**Mus musculus Protein Hikeshi (Hikeshi)**

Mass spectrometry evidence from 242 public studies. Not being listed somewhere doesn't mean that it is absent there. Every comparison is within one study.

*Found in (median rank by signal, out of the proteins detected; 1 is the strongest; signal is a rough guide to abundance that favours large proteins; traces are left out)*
mini-oocytes; #620 of 6000 (1 study)
oocytes and preimplantation embryos; #470 of 2600 (1 study)
full-grown oocytes; #930 of 3800 (2 studies, 740 to 1100)
quadriceps muscle; #1200 of 4000 (3 studies, 880 to 1500)
morula; #1100 of 3300 (3 studies, 810 to 3600)
MII oocytes; #1400 of 5200 (3 studies, 1400 to 2700)
pancreatic cancer organoids; #1500 of 5100 (1 study)
lens fiber cells; #1100 of 2300 (1 study)
peritoneal macrophages; #1900 of 6800 (1 study)
2-cell embryo; #1100 of 2200 (1 study)
4-cell embryo; #1200 of 2000 (3 studies, 840 to 2700)
BV-2 cells; #2100 of 6200 (3 studies, 2000 to 3000)
granulosa cells; #1500 of 3200 (1 study)
cortex; #2200 of 6700 (1 study)
lung adenocarcinoma cells; #2100 of 5500 (1 study)
late 2-cell embryo; #2100 of 5200 (2 studies, 1300 to 2800)
late 1-cell embryo; #2100 of 5200 (2 studies, 1400 to 2800)
rectus femoris muscle; #1500 of 2700 (1 study)
kidney glomerulus; #2800 of 8800 (1 study)
skeletal muscle; #1800 of 3700 (8 studies, middle half 1700 to 2200)
gastruloids; #2300 of 5000 (1 study)
midbrain; #2300 of 5100 (1 study)
striatum; #2400 of 5400 (4 studies, 2200 to 3300)
gastrocnemius muscle; #2000 of 3800 (4 studies, 1700 to 2300)
pancreatic epithelial cells; #2400 of 5400 (1 study)
tibialis anterior muscle; #1600 of 2400 (2 studies, 1400 to 1800)
CD8+ T cells; #2700 of 6800 (8 studies, middle half 2400 to 3300)
CD4+ T cells; #2600 of 6100 (5 studies, 2400 to 4600)
Ba/F3 cells; #2400 of 5300 (2 studies, 2400 to 2500)
dentate gyrus granule cell layer; #2100 of 3700 (1 study)
neuroblastoma tumor; #3100 of 8200 (2 studies, 2900 to 3200)
1-cell embryo; #1700 of 2500 (1 study)
8-cell embryo; #2100 of 3900 (2 studies, 1400 to 2800)
CGR8 cells; #2700 of 6000 (1 study)
peripheral nerve; #1900 of 2900 (1 study)
splenic red pulp macrophages; #2900 of 6400 (1 study)
thymus; #3200 of 7800 (3 studies, 2500 to 4200)
cortical neurons; #2800 of 6000 (3 studies, 2800 to 3000)
cerebellum; #2900 of 6600 (5 studies, 2200 to 3500)
soleus muscle; #2500 of 4800 (5 studies, 1800 to 2900)
retina; #2800 of 5900 (4 studies, 2500 to 3500)
blastocyst; #2500 of 4400 (3 studies, 1800 to 4100)
embryo; #2800 of 5400 (2 studies, 2100 to 3400)
bone marrow-derived macrophages; #3200 of 7200 (2 studies, 2500 to 3900)
head; #2900 of 5800 (1 study)
Hoxb8 progenitor cells; #2600 of 4800 (1 study)
embryonic stem cells; #3000 of 6000 (12 studies, middle half 2400 to 3900)
AML12 cells; #2500 of 4100 (3 studies, 1800 to 3300)
spermatocytes; #3300 of 7000 (1 study)
hypothalamus; #3200 of 6300 (5 studies, 2000 to 3900)
IMG microglial cells; #3500 of 7700 (2 studies, 3000 to 4000)
embryonic fibroblasts; #3300 of 6900 (7 studies, 2100 to 4300)
round spermatids; #3400 of 7000 (1 study)
neural stem cells; #3200 of 6200 (2 studies, 2400 to 4100)
sciatic nerve; #3400 of 6700 (4 studies, 1800 to 4800)
oocytes; #2600 of 3900 (3 studies, 1200 to 2600)
MIN6 cells; #3800 of 8300 (1 study)
calvarial osteoblasts; #2900 of 4800 (1 study)
lung fibroblasts; #3500 of 7100 (1 study)
E0771 cells; #3300 of 6000 (1 study)
glomeruli; #4200 of 9700 (1 study)
spermatogonia; #3600 of 7300 (1 study)
embryonic cerebral cortex; #3300 of 6200 (2 studies, 3200 to 3500)
pancreatic cancer cells; #3600 of 7100 (1 study)
Th2 cells; #3600 of 7100 (1 study)
liver sinusoidal endothelial cells; #3500 of 6500 (1 study)
cerebral cortex; #3600 of 7100 (2 studies, 3300 to 3900)
microglia; #3600 of 7000 (3 studies, 2900 to 3900)
subcutaneous white adipose tissue; #3600 of 6900 (2 studies, 3400 to 3800)
Hoxb8-derived neutrophils; #2700 of 3900 (1 study)
neocortex; #3100 of 5100 (1 study)
hippocampus; #3600 of 6700 (10 studies, middle half 3200 to 4000)
cultured microglia; #3700 of 7000 (1 study)
brain; #3600 of 6700 (15 studies, middle half 2800 to 4000)
hepatoma cells; #4100 of 8600 (1 study)
hippocampal graft (Homo sapiens with Mus musculus); #3900 of 7600 (1 study)
C2C12 cells; #3500 of 6100 (2 studies, 3200 to 3800)
primary neurons; #4300 of 9200 (1 study)
T cells; #3700 of 6800 (2 studies, 3700 to 3800)
brown adipose tissue; #3500 of 6100 (3 studies, 3200 to 4500)
bEnd.3 cells; #3300 of 5300 (2 studies, 3100 to 3500)
left ventricle; #3200 of 4800 (3 studies, 3000 to 3900)
activated B cells; #4100 of 7800 (2 studies, 3600 to 4500)
right ventricle; #3200 of 4900 (1 study)
cardiac outflow tract; #3600 of 6200 (1 study)
lung; #4300 of 8400 (5 studies, 2400 to 5600)
stomach; #4100 of 7700 (2 studies, 3900 to 4300)
ovary; #3900 of 6900 (2 studies, 3800 to 4000)
spleen; #4300 of 8300 (5 studies, 3900 to 5000)
astrocytes; #3700 of 6200 (1 study)
visceral adipose tissue; #4400 of 8700 (1 study)
epididymal white adipose tissue; #3900 of 6700 (2 studies, 3700 to 4000)
ML-1 cells; #4000 of 7100 (1 study)
nucleus accumbens; #3500 of 5400 (1 study)
Hepa 1-6 cells; #4200 of 7800 (1 study)
retinal progenitor cells; #3300 of 4700 (1 study)
colon; #4500 of 8800 (3 studies, 3200 to 4600)
marginal zone B cells; #3400 of 4900 (1 study)
splenic marginal zone B cells; #3400 of 4900 (1 study)
cytotoxic T cells; #3900 of 6400 (4 studies, 3200 to 4500)
kidney tubules; #3900 of 6600 (1 study)
liver; #3900 of 6400 (23 studies, middle half 2800 to 4300)
pancreatic islets; #4100 of 7200 (2 studies, 4000 to 4300)
kidney; #4000 of 6700 (9 studies, middle half 3000 to 4300)
subcutaneous adipose tissue; #4600 of 8700 (1 study)
MutuDC cells; #4000 of 6400 (1 study)
forebrain; #4300 of 7600 (1 study)
pluripotent stem cells; #4200 of 7000 (1 study)
bone marrow inflammatory monocytes; #4100 of 6700 (1 study)
heart; #4000 of 6500 (3 studies, 3900 to 4300)
muscle stem cells; #3900 of 5900 (2 studies, 3100 to 4600)
large intestine; #4300 of 7300 (1 study)
somites; #4500 of 7500 (1 study)
lymph node T cells; #4300 of 7000 (1 study)
B16 cells; #3900 of 5600 (1 study)
thoracic aorta; #4600 of 7900 (1 study)
pancreas; #4500 of 7400 (2 studies)
femur; #4100 of 6200 (1 study)
dorsal root ganglion; #4900 of 8800 (2 studies, 4700 to 5200)
gonadal adipose tissue; #4200 of 6400 (1 study)
blood progenitor cells; #4800 of 8300 (1 study)
anterior presomitic mesoderm; #4600 of 7500 (1 study)
B cells; #4600 of 7500 (1 study)
adipose tissue; #4400 of 6500 (1 study)
immortalized bone marrow-derived macrophages; #4300 of 6300 (1 study)
intestine; #4900 of 7800 (2 studies, 4500 to 5300)
testis; #5100 of 8400 (3 studies, 4300 to 5800)
posterior presomitic mesoderm; #4800 of 7400 (1 study)
gonadal white adipocytes; #4900 of 7600 (1 study)
spinal cord macrophages; #5300 of 8400 (1 study)
thalamus; #5500 of 8800 (1 study)

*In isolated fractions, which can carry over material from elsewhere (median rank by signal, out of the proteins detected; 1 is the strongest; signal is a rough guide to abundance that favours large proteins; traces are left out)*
brain microvessels, microvascular fragments; #110 of 9100 (1 study)
stem cells, chromatin; #980 of 4300 (1 study)
mesothelial cells, cytosol; #1100 of 4200 (1 study)
hippocampus, cytosol; #1600 of 7800 (1 study)
cerebral cortex, cytosol; #1900 of 8200 (1 study)
bone marrow, cytoplasm; #2100 of 8000 (1 study)

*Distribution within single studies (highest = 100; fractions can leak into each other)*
BV-2 cells 100, microglia 48, cultured microglia 26
brain 100, skeletal muscle 83, stomach 57, lung 48, down to small intestine 30
sciatic nerve 100, dorsal spinal cord 64, dorsal root ganglion 52, paw skin 37
fractions of neural stem cells: cytosol 100, whole 48, nucleus 9

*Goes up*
primary B cells from mouse lymph nodes | activated vs naive | 2× (n=3)
B cells purified from lymph nodes of adult C57BL/6 mice | anti-CD40 (40 h) vs naive | 1.5× (n=3)
B cells purified from lymph nodes of adult C57BL/6 mice | anti-CD40 + IL-4 (40 h) vs naive | 2.1× (n=3)
B cells purified from lymph nodes of adult C57BL/6 mice | anti-IgM + anti-CD40 + IL-4 (40 h) vs naive | 1.9× (n=3)
B cells purified from lymph nodes of adult C57BL/6 mice | anti-IgM + IL-4 (40 h) vs naive | 1.9× (n=3)
FACS-sorted blood progenitor cells from mice | GATA-2 -77 enhancer mutant vs wild type | 1.5× (n=3)
interscapular brown adipose tissue of mice | high-fat diet vs normal chow diet | 1.4× (n=4)
CD8 T cells from spleen of mice | Ant2 knockout vs wild type | quantified only in Ant2 knockout (n=5)
mouse embryonic stem cells (E14TG2a) differentiated towards epiblast-like cells | 48 h of epiblast-like cell induction vs untreated | 1.9× (n=4)
mouse E14Tg2a embryonic stem cells | CHIR99021 only (PD0325901 withdrawn) for 1 day vs 2iL | 2× (n=3)
primary hepatocytes isolated from mouse liver, cultured | Lrrc58 siRNA A vs scramble siRNA | 1.3× (n=5)
immortalized bone-marrow-derived macrophages from mice | Pam3CSK4 priming then transfected lipid IVa vs untreated | 1.9× (n=3)
immortalized mouse macrophages (wild type) | LPS (6 h) vs untreated | 3.8× (n=3)
immortalized mouse macrophages (wild type) | LPS (24 h) vs untreated | 3.1× (n=3)
immortalized mouse macrophages with CRISPR MARCKS knockout | LPS (24 h) vs untreated, in MARCKS knockout cells | 3.3× (n=3)
liver of male C57BL/6 mice | NPLC0393 vs no NPLC0393, both with CCl4 | 1.5× (n=3)
liver of C57BL/6J mice | 4 weeks vs 1 week of age | 1.6× (n=10)
mouse macrophages in culture | Neisseria OMVs (50 µg/mL, 24 h) vs PBS | 1.5× (n=3)
oocytes isolated from mouse ovaries | postnatal day 15 vs day 10 | 1.9× (n=6)
sorted male germ cells from mouse testis | zygotene vs leptotene spermatocytes | 1.5× (n=3)

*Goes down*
blastocysts from C57BL/6J female x PWK/PhJ male mice, cultured in vitro from 8-cell embryos vs full-grown oocytes of C57BL/6J female mice | blastocyst vs full-grown oocyte | 2× (n=2)
primary CD4+ T cells from mice transduced with an empty vector | CD3/CD28 activation for 48 h vs non-stimulated, empty vector | 1.6× (n=4)
mouse embryonic fibroblasts and early iPSC colonies during reprogramming with Yamanaka factors | CYLD-deficient vs wild-type, day 3 of reprogramming | 3.2× (n=3)
mouse embryonic fibroblasts and early iPSC colonies during reprogramming with Yamanaka factors | CYLD-deficient vs wild-type, day 4 of reprogramming | 2.6× (n=3)
46C mouse embryonic stem cells | 2i + LIF medium vs serum + LIF medium | 2.3× (n=2)
mouse EPP2 pancreatic cancer cells with doxycycline-induced Cas9 | Elp3 knockout vs control, both with 50 nM rapamycin | 1.6× (n=5)
gastrocnemius muscle of adult male mice | COX10 knockout vs wild type | 2.3× (n=3)
mouse embryonic stem cell-derived gastruloids | 72 h vs 0 h | 1.6× (n=3)
mouse embryonic stem cell-derived gastruloids | 96 h vs 0 h | 1.6× (n=3)
mouse embryonic stem cell-derived gastruloids | 120 h vs 0 h | 2× (n=3)
cultured primary mouse mast cells | IgE and IL-4 vs untreated | 1.8× (n=4)
mouse oocytes and preimplantation embryos | morula vs 8-cell embryo | 1.5× (n=3)

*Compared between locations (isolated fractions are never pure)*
extracellular vesicles from mouse 4T1 breast cancer cells | MoVes vs large EVs | 6.7× lower (n=3)
mouse neural stem cells | nucleus vs whole cell input | 5.2× lower (n=4)
mouse neural stem cells | nucleus vs cytosol | 11× lower (n=4)
Mus musculus | thymus vs spleen | 1.8× higher (n=3)